**KIAA0825, Uncharacterized protein KIAA0825, Homo sapiens**

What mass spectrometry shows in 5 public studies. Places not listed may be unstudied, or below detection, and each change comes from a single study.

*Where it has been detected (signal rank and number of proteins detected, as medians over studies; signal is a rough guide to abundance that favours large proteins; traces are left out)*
- melanoma  rank 2300 of 7300 (1 study)
- HL-60 cells  rank 3700 of 5900 (1 study)
- iPSC-derived cardiomyocytes  rank 4100 of 6000 (1 study)
- Ewing sarcoma cells  rank 4700 of 7300 (1 study)
- SaOS-2 cells  rank 4800 of 7000 (1 study)